== Putative mitogen-activated protein kinase 14C (p38c) in Drosophila melanogaster ==

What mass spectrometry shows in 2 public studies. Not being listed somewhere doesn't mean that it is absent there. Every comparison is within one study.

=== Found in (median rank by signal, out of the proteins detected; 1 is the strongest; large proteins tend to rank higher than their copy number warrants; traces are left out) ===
* prepupa	#2400 of 6900 (1 study)

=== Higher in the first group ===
* Lsp2 knockdown vs control, in Drosophila melanogaster prepupae: 2.4× (n=6)

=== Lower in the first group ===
* Virilizer knockdown vs lacZ control knockdown, in Drosophila S2R+ cells: 3.1× (n=4)